## TEDC2 (Tubulin epsilon and delta complex protein 2) in Homo sapiens

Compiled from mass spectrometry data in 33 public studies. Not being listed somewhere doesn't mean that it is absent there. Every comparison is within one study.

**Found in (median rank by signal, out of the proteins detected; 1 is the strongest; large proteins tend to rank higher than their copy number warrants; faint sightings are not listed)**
* blastocyst	#1500 of 5800 (1 study)
* MD55A3 cells	#2900 of 7700 (1 study)
* D283 Med cells	#3800 of 9600 (1 study)
* HEK293T cells	#4000 of 7000 (3 studies, 1600 to 5000)
* A549 cells	#5100 of 8600 (2 studies, 3800 to 6500)
* 1321N1 cells	#6900 of 11000 (1 study)
* HCT116 cells	#7100 of 11000 (1 study)

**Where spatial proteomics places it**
* nucleus (UniProt gives cell projection and cilium)	HEK293 cells

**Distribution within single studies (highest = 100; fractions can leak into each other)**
* HCC70 cells 100, MCF7 cells 82, LCC2 cells 76, HCC1954 cells 68, down to SK-BR-3 cells 54
* MDA-MB-453 cells 100, HCC1937 cells 58, MDA-MB-231 cells 46, BT-549 cells 44, down to HCC1599 cells 34
* fractions of neural stem cells: nucleus 100, whole 39, cytosol 30

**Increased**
* NCGC-6782 (1 µM, 24 h) vs DMSO, in human HT-1080 cells: 8.7× (n=4)
* long-term estrogen-deprived (LTED) vs parental, both serum-starved and unstimulated, in human MCF7 breast cancer cells: 2.5× (n=3)

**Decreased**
* cisplatin vs dimethylformamide vehicle, in human A549 lung carcinoma cells: 1.8× (n=5)
* covalent PIN1 inhibitor CL41 vs DMSO, in cultured human cells: 1.8× (n=2)
* covalent PIN1 inhibitor CL71 vs DMSO, in cultured human cells: 1.7× (n=2)
* CB039 (24 h) vs DMSO, in human HCT-116 colon cancer cells: 2.5× (n=4)
* chronic heat stress 39 °C for 1 day vs 37 °C, wild type, in human HEK293T cells: 1.7× (n=3)
* MARCHF6 knockout vs non-targeting control, in human HEK293T cells: 1.4× (n=3)
* PHD2 and GSTP1 double knockout vs control, in human HT29 colorectal cancer cells: quantified only in Control (n=3)
* day 3 of neuronal differentiation vs undifferentiated iPSCs, in human KOLF2.1J iPSCs differentiated into neurons in culture: 2.3× (n=5)
* erdafitinib-resistant vs parental, in human JMSU1 bladder cancer cells: 2× (n=3)
* ATP6V1E1 knockdown vs non-targeting control, in lysosomes isolated by Lyso-IP from human K562 CRISPRi cells (total lysosomal extract): 2.1× (n=3)
* palbociclib (7 days) vs DMSO, in serum-containing medium, in human MDA-MB-231 breast cancer cells: 1.6× (n=2)
* palbociclib (7 days) vs DMSO, serum-free medium for the last 24 h, in human MDA-MB-231 breast cancer cells: 1.5× (n=3)
* hypoxia vs normoxia, both at pH 7.4, in human SW1222 colorectal cancer cells: 2.3× (n=3)
* hypoxia vs normoxia, both at pH 6.4, in human SW1222 colorectal cancer cells: 3.3× (n=3)
* acidic pH 6.4 vs pH 7.4, both in hypoxia, in human SW1222 colorectal cancer cells: 1.7× (n=3)
* Pladienolide B (1.5 nM, 48 h) vs untreated, in human SW620 colorectal adenocarcinoma cells: 1.6× (n=3)
* 2% DMSO vs N2B27 medium without DMSO, in human naive pluripotent stem cells differentiated in 2D culture toward trophectoderm: 2.3×
* temozolomide for 21 days vs untreated, in human U251 glioblastoma cells under continuous temozolomide treatment: 1.6× (n=5)

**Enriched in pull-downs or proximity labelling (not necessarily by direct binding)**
* Flag-YTHDC1 pull-down vs empty vector pull-down, in anti-FLAG pull-downs from human HEK293T cells: quantified only in YTHDC1 WT (n=3)
* EV RNA-tagged pull-down vs control, 5 h co-incubation, in RNA-binding protein pull-downs from human Jurkat T cells co-incubated with EVs from RBE cells: quantified only in EV RNA 5 h (n=3)
* AS25 monobody pull-down vs HA4 Y87A control monobody pull-down, in streptavidin pull-downs with biotinylated monobodies from human K562 cell lysate: quantified only in AS25 (n=3)

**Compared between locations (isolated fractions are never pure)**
* nucleus vs whole cell input, in human neural stem cells: 2.5× higher (n=4)
* nucleus vs cytosol, in human neural stem cells: 3× higher (n=4)

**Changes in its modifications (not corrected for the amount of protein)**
* S125 phosphorylation (Q7L2K0): 10% serum (10 min) vs untreated, in human HaCaT cells: 3.5× lower (n=4)
* S159 phosphorylation (Q7L2K0): 10% serum (10 min) vs untreated, in human DLD-1 cells: 5.3× higher (n=4)
* S159 phosphorylation (Q7L2K0): 10% serum (10 min) vs untreated, in human HaCaT cells: 23× higher (n=4)